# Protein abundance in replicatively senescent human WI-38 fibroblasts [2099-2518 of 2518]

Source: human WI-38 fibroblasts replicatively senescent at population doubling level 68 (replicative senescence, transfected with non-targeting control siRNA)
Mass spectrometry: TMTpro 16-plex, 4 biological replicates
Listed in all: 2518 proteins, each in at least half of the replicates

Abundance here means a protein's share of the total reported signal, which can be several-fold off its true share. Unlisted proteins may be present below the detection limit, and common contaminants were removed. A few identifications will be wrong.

| gene name | protein | amount (ppm) |
| --- | --- | --- |
| NUP107 | Nuclear pore complex protein Nup107 | 19 |
| DDX46 | Probable ATP-dependent RNA helicase DDX46 | 19 |
| OSTF1 | Osteoclast-stimulating factor 1 | 19 |
| TMEM245 | Transmembrane protein 245 | 19 |
| PNPT1 | Polyribonucleotide nucleotidyltransferase 1, mitochondrial | 19 |
| FEN1 | Flap endonuclease 1 | 19 |
| MOB4 | MOB-like protein phocein | 19 |
| LMOD1 | Leiomodin-1 | 19 |
| RRP9 | U3 small nucleolar RNA-interacting protein 2 | 19 |
| LTBP1 | Latent-transforming growth factor beta-binding protein 1 | 19 |
| MAPRE3 | Microtubule-associated protein RP/EB family member 3 | 19 |
| PIP4K2B | Phosphatidylinositol 5-phosphate 4-kinase type-2 beta | 19 |
| SYNE3 | Nesprin-3 | 18 |
| BLOC1S1 | Biogenesis of lysosome-related organelles complex 1 subunit 1 | 18 |
| DVL3 | Segment polarity protein dishevelled homolog DVL-3 | 18 |
| SHC1 | SHC-transforming protein 1 | 18 |
| CLMP | CXADR-like membrane protein | 18 |
| CRKL | Crk-like protein | 18 |
| MAPK14 | Mitogen-activated protein kinase 14 | 18 |
| GBF1 | Golgi-specific brefeldin A-resistance guanine nucleotide exchange factor 1 | 18 |
| BID | BH3-interacting domain death agonist | 18 |
| GALNT1 | Polypeptide N-acetylgalactosaminyltransferase 1 | 18 |
| SEH1L | Nucleoporin SEH1 | 18 |
| CLCN7 | H(+)/Cl(-) exchange transporter 7 | 18 |
| GNB4 | Guanine nucleotide-binding protein subunit beta-4 | 18 |
| GOLIM4 | Golgi integral membrane protein 4 | 18 |
| PLAT | Tissue-type plasminogen activator | 18 |
| BABAM1 | BRISC and BRCA1-A complex member 1 | 18 |
| ACTBL2 | Beta-actin-like protein 2 | 18 |
| B4GALT1 | Beta-1,4-galactosyltransferase 1 | 18 |
| CPT2 | Carnitine O-palmitoyltransferase 2, mitochondrial | 18 |
| ANKRD17 | Ankyrin repeat domain-containing protein 17 | 18 |
| CCDC80 | Coiled-coil domain-containing protein 80 | 18 |
| ITPA | Inosine triphosphate pyrophosphatase | 18 |
| ILKAP | Integrin-linked kinase-associated serine/threonine phosphatase 2C | 18 |
| DENND10 | DENN domain-containing protein 10 | 18 |
| ERGIC2 | Endoplasmic reticulum-Golgi intermediate compartment protein 2 | 18 |
| DNAJC7 | DnaJ homolog subfamily C member 7 | 18 |
| HPCAL1 | Hippocalcin-like protein 1 | 18 |
| ALDH4A1 | Delta-1-pyrroline-5-carboxylate dehydrogenase, mitochondrial | 18 |
| PRSS23 | Serine protease 23 | 18 |
| CLASP1 | CLIP-associating protein 1 | 18 |
| ATP5PD | ATP synthase peripheral stalk subunit d, mitochondrial | 18 |
| DKK3 | Dickkopf-related protein 3 | 18 |
| USP10 | Ubiquitin carboxyl-terminal hydrolase 10 | 18 |
| PTP4A2 | Protein tyrosine phosphatase type IVA 2 | 17 |
| NME3 | Nucleoside diphosphate kinase 3 | 17 |
| RRM2B | Ribonucleoside-diphosphate reductase subunit M2 B | 17 |
| NEMF | Ribosome quality control complex subunit NEMF | 17 |
| NTPCR | Cancer-related nucleoside-triphosphatase | 17 |
| USP47 | Ubiquitin carboxyl-terminal hydrolase 47 | 17 |
| AIDA | Axin interactor, dorsalization-associated protein | 17 |
| DEK | Protein DEK | 17 |
| NFS1 | Cysteine desulfurase | 17 |
| NDUFV2 | NADH dehydrogenase [ubiquinone] flavoprotein 2, mitochondrial | 17 |
| SMARCA5 | SWI/SNF-related matrix-associated actin-dependent regulator of chromatin subfamily A member 5 | 17 |
| TMX4 | Thioredoxin-related transmembrane protein 4 | 17 |
| RHOT2 | Mitochondrial Rho GTPase 2 | 17 |
| PSMD9 | 26S proteasome non-ATPase regulatory subunit 9 | 17 |
| H1-10 | Histone H1.10 | 17 |
| GALNS | N-acetylgalactosamine-6-sulfatase | 17 |
| PIP4K2C | Phosphatidylinositol 5-phosphate 4-kinase type-2 gamma | 17 |
| LMAN2L | VIP36-like protein | 17 |
| AFG3L2 | Mitochondrial inner membrane m-AAA protease component AFG3L2 | 17 |
| TMUB1 | Transmembrane and ubiquitin-like domain-containing protein 1 | 17 |
| TST | Thiosulfate sulfurtransferase | 17 |
| ACAD9 | Complex I assembly factor ACAD9, mitochondrial | 17 |
| ARIH1 | E3 ubiquitin-protein ligase ARIH1 | 17 |
| DNAJA3 | DnaJ homolog subfamily A member 3, mitochondrial | 17 |
| DFFA | DNA fragmentation factor subunit alpha | 17 |
| MRPL39 | Large ribosomal subunit protein mL39 | 17 |
| DLG1 | Disks large homolog 1 | 17 |
| GSDMA | Gasdermin-A | 17 |
| ZW10 | Centromere/kinetochore protein zw10 homolog | 17 |
| SEC24A | Protein transport protein Sec24A | 17 |
| TTLL12 | Tubulin--tyrosine ligase-like protein 12 | 16 |
| PLEKHO2 | Pleckstrin homology domain-containing family O member 2 | 16 |
| RABGGTA | Geranylgeranyl transferase type-2 subunit alpha | 16 |
| SLC12A9 | Solute carrier family 12 member 9 | 16 |
| LRRC57 | Leucine-rich repeat-containing protein 57 | 16 |
| FHOD1 | FH1/FH2 domain-containing protein 1 | 16 |
| PMM1 | Phosphomannomutase 1 | 16 |
| VCPIP1 | Deubiquitinating protein VCPIP1 | 16 |
| ARFIP1 | Arfaptin-1 | 16 |
| THUMPD1 | THUMP domain-containing protein 1 | 16 |
| RCC2 | Protein RCC2 | 16 |
| RAB43 | Ras-related protein Rab-43 | 16 |
| ZC3H15 | Zinc finger CCCH domain-containing protein 15 | 16 |
| MINPP1 | Multiple inositol polyphosphate phosphatase 1 | 16 |
| COPS3 | COP9 signalosome complex subunit 3 | 16 |
| CUL1 | Cullin-1 | 16 |
| YARS2 | Tyrosine--tRNA ligase, mitochondrial | 16 |
| SEC23B | Protein transport protein Sec23B | 16 |
| RBM10 | RNA-binding protein 10 | 16 |
| USP4 | Ubiquitin carboxyl-terminal hydrolase 4 | 16 |
| IMPA1 | Inositol monophosphatase 1 | 16 |
| M6PR | Cation-dependent mannose-6-phosphate receptor | 16 |
| ZPR1 | Zinc finger protein ZPR1 | 16 |
| PAM | Peptidyl-glycine alpha-amidating monooxygenase | 16 |
| TRPM4 | Transient receptor potential cation channel subfamily M member 4 | 16 |
| AGPS | Alkyldihydroxyacetonephosphate synthase, peroxisomal | 16 |
| CHMP6 | Charged multivesicular body protein 6 | 15 |
| VPS39 | Vam6/Vps39-like protein | 15 |
| VPS45 | Vacuolar protein sorting-associated protein 45 | 15 |
| COMMD9 | COMM domain-containing protein 9 | 15 |
| PARVB | Beta-parvin | 15 |
| DCTN4 | Dynactin subunit 4 | 15 |
| SAMD9L | Sterile alpha motif domain-containing protein 9-like | 15 |
| IDI1 | Isopentenyl-diphosphate Delta-isomerase 1 | 15 |
| MYH14 | Myosin-14 | 15 |
| H2AC21 | Histone H2A type 2-B | 15 |
| MMUT | Methylmalonyl-CoA mutase, mitochondrial | 15 |
| DPYS | Dihydropyrimidinase | 15 |
| CD46 | Membrane cofactor protein | 15 |
| LAMTOR5 | Ragulator complex protein LAMTOR5 | 15 |
| ARSB | Arylsulfatase B | 14 |
| HK2 | Hexokinase-2 | 14 |
| CEMIP2 | Cell surface hyaluronidase CEMIP2 | 14 |
| LSS | Lanosterol synthase | 14 |
| HDHD2 | Haloacid dehalogenase-like hydrolase domain-containing protein 2 | 14 |
| ZG16B | Pancreatic adenocarcinoma up-regulated factor | 14 |
| EEF1E1 | Eukaryotic translation elongation factor 1 epsilon-1 | 14 |
| HSP90AB2P | Putative heat shock protein HSP 90-beta 2 | 14 |
| PRG4 | Proteoglycan 4 | 14 |
| MSRA | Mitochondrial peptide methionine sulfoxide reductase | 14 |
| GSDMD | Gasdermin-D | 14 |
| VPS26B | Vacuolar protein sorting-associated protein 26B | 14 |
| SLC7A11 | Cystine/glutamate transporter | 14 |
| BST1 | ADP-ribosyl cyclase/cyclic ADP-ribose hydrolase 2 | 14 |
| APPL2 | DCC-interacting protein 13-beta | 14 |
| NOC2L | Nucleolar complex protein 2 homolog | 14 |
| DNMBP | Dynamin-binding protein | 14 |
| PPP1R12C | Protein phosphatase 1 regulatory subunit 12C | 14 |
| ASL | Argininosuccinate lyase | 14 |
| ABCF3 | ATP-binding cassette sub-family F member 3 | 14 |
| ALG5 | Dolichyl-phosphate beta-glucosyltransferase | 14 |
| MFN2 | Mitofusin-2 | 14 |
| PIPSL | Putative PIP5K1A and PSMD4-like protein | 14 |
| IGFALS | Insulin-like growth factor-binding protein complex acid labile subunit | 13 |
| PABPN1 | Polyadenylate-binding protein 2 | 13 |
| LMCD1 | LIM and cysteine-rich domains protein 1 | 13 |
| APOOL | MICOS complex subunit MIC27 | 13 |
| ALG2 | Alpha-1,3/1,6-mannosyltransferase ALG2 | 13 |
| ATP2C1 | Calcium-transporting ATPase type 2C member 1 | 13 |
| LRPAP1 | Alpha-2-macroglobulin receptor-associated protein | 13 |
| MRE11 | Double-strand break repair protein MRE11 | 13 |
| UBXN4 | UBX domain-containing protein 4 | 13 |
| COL5A2 | Collagen alpha-2(V) chain | 13 |
| TRNT1 | CCA tRNA nucleotidyltransferase 1, mitochondrial | 13 |
| TAPBP | Tapasin | 13 |
| EHD3 | EH domain-containing protein 3 | 13 |
| FRMD6 | FERM domain-containing protein 6 | 13 |
| SLC27A4 | Long-chain fatty acid transport protein 4 | 13 |
| NUP155 | Nuclear pore complex protein Nup155 | 13 |
| LARP4B | La-related protein 4B | 13 |
| GSDME | Gasdermin-E | 13 |
| NIBAN1 | Protein Niban 1 | 13 |
| EXOC8 | Exocyst complex component 8 | 13 |
| BPNT2 | Golgi-resident adenosine 3',5'-bisphosphate 3'-phosphatase | 13 |
| PDPR | Pyruvate dehydrogenase phosphatase regulatory subunit, mitochondrial | 13 |
| TXNRD2 | Thioredoxin reductase 2, mitochondrial | 13 |
| AP1S1 | AP-1 complex subunit sigma-1A | 13 |
| SRSF10 | Serine/arginine-rich splicing factor 10 | 12 |
| GGA1 | ADP-ribosylation factor-binding protein GGA1 | 12 |
| B2M | Beta-2-microglobulin | 12 |
| BUB3 | Mitotic checkpoint protein BUB3 | 12 |
| POLR2H | DNA-directed RNA polymerases I, II, and III subunit RPABC3 | 12 |
| YTHDF3 | YTH domain-containing family protein 3 | 12 |
| EIF2AK4 | eIF-2-alpha kinase GCN2 | 12 |
| MYG1 | MYG1 exonuclease | 12 |
| MICAL2 | [F-actin]-monooxygenase MICAL2 | 12 |
| RELCH | RAB11-binding protein RELCH | 12 |
| RAPH1 | Ras-associated and pleckstrin homology domains-containing protein 1 | 12 |
| PRKG1 | cGMP-dependent protein kinase 1 | 12 |
| SH3BP4 | SH3 domain-binding protein 4 | 12 |
| LRRC8A | Volume-regulated anion channel subunit LRRC8A | 12 |
| MRTO4 | mRNA turnover protein 4 homolog | 12 |
| SPART | Spartin | 12 |
| TMED5 | Transmembrane emp24 domain-containing protein 5 | 12 |
| CNTRL | Centriolin | 12 |
| SYNE2 | Nesprin-2 | 12 |
| PRPS2 | Ribose-phosphate pyrophosphokinase 2 | 12 |
| EPN2 | Epsin-2 | 12 |
| PARP1 | Poly [ADP-ribose] polymerase 1 | 12 |
| ASCC2 | Activating signal cointegrator 1 complex subunit 2 | 12 |
| ALDOB | Fructose-bisphosphate aldolase B | 12 |
| COG2 | Conserved oligomeric Golgi complex subunit 2 | 12 |
| ARFGEF1 | Brefeldin A-inhibited guanine nucleotide-exchange protein 1 | 12 |
| SNX12 | Sorting nexin-12 | 12 |
| WDR12 | Ribosome biogenesis protein WDR12 | 11 |
| ARFGAP2 | ADP-ribosylation factor GTPase-activating protein 2 | 11 |
| COMMD4 | COMM domain-containing protein 4 | 11 |
| CADM1 | Cell adhesion molecule 1 | 11 |
| SNCA | Alpha-synuclein | 11 |
| RCN2 | Reticulocalbin-2 | 11 |
| GALE | UDP-glucose 4-epimerase | 11 |
| PYCARD | Apoptosis-associated speck-like protein containing a CARD | 11 |
| UROD | Uroporphyrinogen decarboxylase | 11 |
| GAS6 | Growth arrest-specific protein 6 | 11 |
| SRSF11 | Serine/arginine-rich splicing factor 11 | 11 |
| SCRIB | Protein scribble homolog | 11 |
| GYS2 | Glycogen [starch] synthase, liver | 11 |
| DYNLT1 | Dynein light chain Tctex-type 1 | 11 |
| STBD1 | Starch-binding domain-containing protein 1 | 11 |
| RNF214 | RING finger protein 214 | 11 |
| TACC1 | Transforming acidic coiled-coil-containing protein 1 | 11 |
| RBM17 | Splicing factor 45 | 11 |
| STK38 | Serine/threonine-protein kinase 38 | 11 |
| EPG5 | Ectopic P granules protein 5 homolog | 11 |
| CTNNA2 | Catenin alpha-2 | 11 |
| CNBP | CCHC-type zinc finger nucleic acid binding protein | 11 |
| CHD4 | Chromodomain-helicase-DNA-binding protein 4 | 10 |
| ACOX1 | Peroxisomal acyl-coenzyme A oxidase 1 | 10 |
| EXOC6B | Exocyst complex component 6B | 10 |
| HMBS | Porphobilinogen deaminase | 10 |
| SUPT6H | Transcription elongation factor SPT6 | 10 |
| FKBP2 | Peptidyl-prolyl cis-trans isomerase FKBP2 | 10 |
| RINT1 | RAD50-interacting protein 1 | 10 |
| GNPNAT1 | Glucosamine 6-phosphate N-acetyltransferase | 10 |
| GCLC | Glutamate--cysteine ligase catalytic subunit | 10 |
| RRAD | GTP-binding protein RAD | 10 |
| PSMB10 | Proteasome subunit beta type-10 | 10 |
| OPA1 | Dynamin-like GTPase OPA1, mitochondrial | 10 |
| TBC1D13 | TBC1 domain family member 13 | 10 |
| CDK17 | Cyclin-dependent kinase 17 | 10 |
| IGBP1 | Immunoglobulin-binding protein 1 | 10 |
| APAF1 | Apoptotic protease-activating factor 1 | 10 |
| AHCYL1 | S-adenosylhomocysteine hydrolase-like protein 1 | 10 |
| NOMO1 | BOS complex subunit NOMO1 | 10 |
| UBE3C | Ubiquitin-protein ligase E3C | 9.9 |
| ARMCX2 | Armadillo repeat-containing X-linked protein 2 | 9.8 |
| NAA50 | N-alpha-acetyltransferase 50 | 9.8 |
| PIGK | GPI-anchor transamidase | 9.8 |
| CTPS2 | CTP synthase 2 | 9.7 |
| PTPRS | Receptor-type tyrosine-protein phosphatase S | 9.7 |
| TBCE | Tubulin-specific chaperone E | 9.6 |
| TRMT112 | Multifunctional methyltransferase subunit TRM112-like protein | 9.6 |
| SRPK2 | SRSF protein kinase 2 | 9.6 |
| COPG2 | Coatomer subunit gamma-2 | 9.5 |
| POLR2A | DNA-directed RNA polymerase II subunit RPB1 | 9.5 |
| PITHD1 | PITH domain-containing protein 1 | 9.5 |
| RARS2 | Probable arginine--tRNA ligase, mitochondrial | 9.4 |
| ANKRD13A | Ankyrin repeat domain-containing protein 13A | 9.4 |
| VPS16 | Vacuolar protein sorting-associated protein 16 homolog | 9.4 |
| BAG6 | Large proline-rich protein BAG6 | 9.3 |
| LUC7L | Putative RNA-binding protein Luc7-like 1 | 9.3 |
| ARFGEF2 | Brefeldin A-inhibited guanine nucleotide-exchange protein 2 | 9.3 |
| PRKAB2 | 5'-AMP-activated protein kinase subunit beta-2 | 9.3 |
| KIFBP | KIF-binding protein | 9.2 |
| UAP1L1 | UDP-N-acetylhexosamine pyrophosphorylase-like protein 1 | 9.2 |
| MRPL11 | Large ribosomal subunit protein uL11m | 9.1 |
| VTI1B | Vesicle transport through interaction with t-SNAREs homolog 1B | 9.1 |
| NUCB2 | Nucleobindin-2 | 9.1 |
| VPS35L | VPS35 endosomal protein-sorting factor-like | 9.1 |
| GOLPH3 | Golgi phosphoprotein 3 | 9.1 |
| HSPBP1 | Hsp70-binding protein 1 | 9.1 |
| QPRT | Nicotinate-nucleotide pyrophosphorylase [carboxylating] | 9 |
| ADGRE5 | Adhesion G protein-coupled receptor E5 | 9 |
| GSTM1 | Glutathione S-transferase Mu 1 | 8.9 |
| IQGAP2 | Ras GTPase-activating-like protein IQGAP2 | 8.9 |
| TMOD1 | Tropomodulin-1 | 8.9 |
| LEMD3 | Inner nuclear membrane protein Man1 | 8.9 |
| RANBP1 | Ran-specific GTPase-activating protein | 8.8 |
| FAM114A2 | Protein FAM114A2 | 8.8 |
| ITPRID2 | Protein ITPRID2 | 8.8 |
| EPS15 | Epidermal growth factor receptor substrate 15 | 8.8 |
| BAG5 | BAG family molecular chaperone regulator 5 | 8.7 |
| NIP7 | 60S ribosome subunit biogenesis protein NIP7 homolog | 8.7 |
| MICAL1 | [F-actin]-monooxygenase MICAL1 | 8.6 |
| CC2D1B | Coiled-coil and C2 domain-containing protein 1B | 8.6 |
| CNTN1 | Contactin-1 | 8.6 |
| MAN1B1 | Endoplasmic reticulum mannosyl-oligosaccharide 1,2-alpha-mannosidase | 8.6 |
| NEDD4 | E3 ubiquitin-protein ligase NEDD4 | 8.5 |
| CBX3 | Chromobox protein homolog 3 | 8.5 |
| REPS1 | RalBP1-associated Eps domain-containing protein 1 | 8.4 |
| PRKAB1 | 5'-AMP-activated protein kinase subunit beta-1 | 8.4 |
| EIPR1 | EARP and GARP complex-interacting protein 1 | 8.3 |
| MAP2K4 | Dual specificity mitogen-activated protein kinase kinase 4 | 8.3 |
| TRIP6 | Thyroid receptor-interacting protein 6 | 8.3 |
| BAG3 | BAG family molecular chaperone regulator 3 | 8.3 |
| PTBP3 | Polypyrimidine tract-binding protein 3 | 8.2 |
| KRAS | GTPase KRas | 8.2 |
| HNRNPLL | Heterogeneous nuclear ribonucleoprotein L-like | 8.1 |
| RANBP6 | Ran-binding protein 6 | 8.1 |
| RIDA | 2-iminobutanoate/2-iminopropanoate deaminase | 8 |
| OS9 | Protein OS-9 | 8 |
| ARHGEF1 | Rho guanine nucleotide exchange factor 1 | 8 |
| CLTA | Clathrin light chain A | 7.9 |
| SETD7 | Histone-lysine N-methyltransferase SETD7 | 7.9 |
| NUDT2 | Bis(5'-nucleosyl)-tetraphosphatase [asymmetrical] | 7.9 |
| TGFB1I1 | Transforming growth factor beta-1-induced transcript 1 protein | 7.9 |
| NCAM1 | Neural cell adhesion molecule 1 | 7.9 |
| MACROH2A2 | Core histone macro-H2A.2 | 7.8 |
| PNPLA8 | Calcium-independent phospholipase A2-gamma | 7.8 |
| GNL3 | Guanine nucleotide-binding protein-like 3 | 7.8 |
| ARSA | Arylsulfatase A | 7.7 |
| MRPS27 | Small ribosomal subunit protein mS27 | 7.6 |
| UBE2R2 | Ubiquitin-conjugating enzyme E2 R2 | 7.6 |
| HTATIP2 | Protein HTATIP2 | 7.6 |
| SPTLC1 | Serine palmitoyltransferase 1 | 7.6 |
| PRPF6 | Pre-mRNA-processing factor 6 | 7.6 |
| SRGAP1 | SLIT-ROBO Rho GTPase-activating protein 1 | 7.5 |
| POTEF | POTE ankyrin domain family member F | 7.5 |
| RBM28 | RNA-binding protein 28 | 7.4 |
| CYRIB | CYFIP-related Rac1 interactor B | 7.3 |
| EEF1A2 | Elongation factor 1-alpha 2 | 7.3 |
| STRN4 | Striatin-4 | 7.2 |
| LRRC8C | Volume-regulated anion channel subunit LRRC8C | 7.2 |
| VASN | Vasorin | 7.1 |
| NUP98 | Nuclear pore complex protein Nup98-Nup96 | 7.1 |
| ACTL6A | Actin-like protein 6A | 7.1 |
| PPP6C | Serine/threonine-protein phosphatase 6 catalytic subunit | 7 |
| ACOT8 | Acyl-coenzyme A thioesterase 8 | 7 |
| GDF15 | Growth/differentiation factor 15 | 6.9 |
| NUP54 | Nucleoporin p54 | 6.9 |
| NAE1 | NEDD8-activating enzyme E1 regulatory subunit | 6.8 |
| PAK1 | Serine/threonine-protein kinase PAK 1 | 6.8 |
| GNAQ | Guanine nucleotide-binding protein G(q) subunit alpha | 6.7 |
| ITGB5 | Integrin beta-5 | 6.7 |
| OCIAD2 | OCIA domain-containing protein 2 | 6.6 |
| FMOD | Fibromodulin | 6.6 |
| SNX30 | Sorting nexin-30 | 6.6 |
| GNL2 | Nucleolar GTP-binding protein 2 | 6.6 |
| NAA25 | N-alpha-acetyltransferase 25, NatB auxiliary subunit | 6.5 |
| ATPAF2 | ATP synthase mitochondrial F1 complex assembly factor 2 | 6.5 |
| RIMOC1 | RAB7A-interacting MON1-CCZ1 complex subunit 1 | 6.5 |
| NECTIN3 | Nectin-3 | 6.5 |
| DCUN1D1 | DCN1-like protein 1 | 6.4 |
| SKIC3 | Superkiller complex protein 3 | 6.4 |
| HSPA4L | Heat shock 70 kDa protein 4L | 6.4 |
| NPEPL1 | Probable aminopeptidase NPEPL1 | 6.3 |
| CDC34 | Ubiquitin-conjugating enzyme E2 R1 | 6.3 |
| OXA1L | Mitochondrial inner membrane protein OXA1L | 6.3 |
| DNAJB2 | DnaJ homolog subfamily B member 2 | 6.3 |
| PTGIS | Prostacyclin synthase | 6.3 |
| SRRM1 | Serine/arginine repetitive matrix protein 1 | 6.2 |
| CHAD | Chondroadherin | 6.2 |
| EPS8 | Epidermal growth factor receptor kinase substrate 8 | 6.2 |
| GRSF1 | G-rich sequence factor 1 | 6.2 |
| RGPD3 | RanBP2-like and GRIP domain-containing protein 3 | 6.2 |
| RAE1 | mRNA export factor RAE1 | 6.2 |
| ALAD | Delta-aminolevulinic acid dehydratase | 6.1 |
| LYPLA2 | Acyl-protein thioesterase 2 | 6.1 |
| CLPX | ATP-dependent clpX-like chaperone, mitochondrial | 6.1 |
| JAK1 | Tyrosine-protein kinase JAK1 | 6.1 |
| PANX1 | Pannexin-1 | 6.1 |
| EHBP1 | EH domain-binding protein 1 | 6.1 |
| DIABLO | Diablo IAP-binding mitochondrial protein | 6 |
| TXNDC9 | Thioredoxin domain-containing protein 9 | 6 |
| CASP4 | Caspase-4 | 6 |
| ITSN1 | Intersectin-1 | 6 |
| PPP1R10 | Serine/threonine-protein phosphatase 1 regulatory subunit 10 | 5.8 |
| PUM3 | Pumilio homolog 3 | 5.8 |
| GAMT | Guanidinoacetate N-methyltransferase | 5.8 |
| ATP11C | Phospholipid-transporting ATPase IG | 5.8 |
| PRPSAP1 | Phosphoribosyl pyrophosphate synthase-associated protein 1 | 5.7 |
| STX5 | Syntaxin-5 | 5.7 |
| HLA-E | HLA class I histocompatibility antigen, alpha chain E | 5.7 |
| GTF2F1 | General transcription factor IIF subunit 1 | 5.7 |
| GPAT4 | Glycerol-3-phosphate acyltransferase 4 | 5.6 |
| UBLCP1 | Ubiquitin-like domain-containing CTD phosphatase 1 | 5.6 |
| STRBP | Spermatid perinuclear RNA-binding protein | 5.6 |
| LSM1 | U6 snRNA-associated Sm-like protein LSm1 | 5.6 |
| ZNF598 | E3 ubiquitin-protein ligase ZNF598 | 5.6 |
| RAC2 | Ras-related C3 botulinum toxin substrate 2 | 5.5 |
| POLR1C | DNA-directed RNA polymerases I and III subunit RPAC1 | 5.4 |
| MGARP | Protein MGARP | 5.3 |
| USE1 | Vesicle transport protein USE1 | 5.2 |
| GNPDA2 | Glucosamine-6-phosphate deaminase 2 | 5.2 |
| PYGM | Glycogen phosphorylase, muscle form | 5.2 |
| GFPT2 | Glutamine--fructose-6-phosphate aminotransferase [isomerizing] 2 | 5.1 |
| GOLGA5 | Golgin subfamily A member 5 | 5.1 |
| XPOT | Exportin-T | 5 |
| OAS1 | 2'-5'-oligoadenylate synthase 1 | 5 |
| ARMC9 | LisH domain-containing protein ARMC9 | 5 |
| SPRYD4 | SPRY domain-containing protein 4 | 5 |
| DIS3 | Exosome complex exonuclease RRP44 | 4.9 |
| VAT1L | Synaptic vesicle membrane protein VAT-1 homolog-like | 4.9 |
| ATAD1 | Outer mitochondrial transmembrane helix translocase | 4.9 |
| IRGQ | Immunity-related GTPase family Q protein | 4.8 |
| SMC3 | Structural maintenance of chromosomes protein 3 | 4.8 |
| GOLGA2 | Golgin subfamily A member 2 | 4.7 |
| WASHC5 | WASH complex subunit 5 | 4.7 |
| GREM1 | Gremlin-1 | 4.6 |
| COASY | Bifunctional coenzyme A synthase | 4.6 |
| COL11A1 | Collagen alpha-1(XI) chain | 4.6 |
| LZIC | Protein LZIC | 4.6 |
| GIT1 | ARF GTPase-activating protein GIT1 | 4.6 |
| MAP7D1 | MAP7 domain-containing protein 1 | 4.6 |
| SIL1 | Nucleotide exchange factor SIL1 | 4.6 |
| PRKAR2B | cAMP-dependent protein kinase type II-beta regulatory subunit | 4.6 |
| SEC24B | Protein transport protein Sec24B | 4.5 |
| MRPS22 | Small ribosomal subunit protein mS22 | 4.5 |
| CDC5L | Cell division cycle 5-like protein | 4.5 |
| SLC25A13 | Electrogenic aspartate/glutamate antiporter SLC25A13, mitochondrial | 4.3 |
| TCEA1 | Transcription elongation factor A protein 1 | 4.3 |
| FAM98B | Protein FAM98B | 4.3 |
| OGA | Protein O-GlcNAcase | 4.2 |
| AK5 | Adenylate kinase isoenzyme 5 | 4.2 |
| STK25 | Serine/threonine-protein kinase 25 | 4.1 |
| NEO1 | Neogenin | 4.1 |
| UTP4 | U3 small nucleolar RNA-associated protein 4 homolog | 4.1 |
| ATG9A | Autophagy-related protein 9A | 4.1 |
| GNA13 | Guanine nucleotide-binding protein subunit alpha-13 | 4 |
| SAMD9 | Sterile alpha motif domain-containing protein 9 | 4 |
| TRIP11 | Thyroid receptor-interacting protein 11 | 4 |
| ATL2 | Atlastin-2 | 4 |
| MEMO1 | Protein MEMO1 | 4 |
| TBL3 | Transducin beta-like protein 3 | 3.9 |
| CUL4A | Cullin-4A | 3.9 |
| TSC22D4 | TSC22 domain family protein 4 | 3.7 |
| GOSR2 | Golgi SNAP receptor complex member 2 | 3.7 |
| RPP30 | Ribonuclease P protein subunit p30 | 3.7 |
| LAMB2 | Laminin subunit beta-2 | 3.7 |
| AKAP8 | A-kinase anchor protein 8 | 3.6 |
| MIA2 | Melanoma inhibitory activity protein 2 | 3.6 |
| LPXN | Leupaxin | 3.6 |
| VPS37A | Vacuolar protein sorting-associated protein 37A | 3.5 |
| DHX29 | ATP-dependent RNA helicase DHX29 | 3.5 |
| RRP12 | RRP12-like protein | 3.3 |